PPM1B (PPM-type phosphatase domain-containing protein) in Chlorocebus sabaeus

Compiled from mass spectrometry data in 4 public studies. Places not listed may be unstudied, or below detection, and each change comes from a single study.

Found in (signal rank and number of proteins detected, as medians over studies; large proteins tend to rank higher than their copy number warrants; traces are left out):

  Vero E6 cells  rank 1700 of 5100 (2 studies, 1600 to 1800)
  Vero E6 cells (Chlorocebus sabaeus with Severe acute respiratory syndrome coronavirus 2)  rank 1700 of 4400 (3 studies, 1600 to 1900)
  COS-7 cells  rank 4800 of 7900 (1 study)